Title: CHLRE_01g025250v5 (riboflavin kinase), Chlamydomonas reinhardtii

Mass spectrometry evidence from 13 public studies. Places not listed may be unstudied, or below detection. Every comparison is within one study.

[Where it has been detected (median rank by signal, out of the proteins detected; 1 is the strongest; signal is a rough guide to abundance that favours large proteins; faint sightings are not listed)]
  cultured cells [rank 1200 of 2600 (12 studies, middle half 1000 to 1300)]

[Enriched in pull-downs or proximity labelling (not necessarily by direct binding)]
  uL5c-HA pull-down vs untagged control, both at 25 °C, in anti-HA pull-downs of plastid ribosomes (uL5c-HA) from Chlamydomonas reinhardtii CC-1690 cells vs anti-HA pull-downs from Chlamydomonas reinhardtii CC-1690 cells without HA-tagged protein: quantified only in L5-HA 25C (n=3)
  uL5c-HA pull-down vs untagged control, both after 180 min at 40 °C, in anti-HA pull-downs of plastid ribosomes (uL5c-HA) from Chlamydomonas reinhardtii CC-1690 cells vs anti-HA pull-downs from Chlamydomonas reinhardtii CC-1690 cells without HA-tagged protein: 29× (n=3)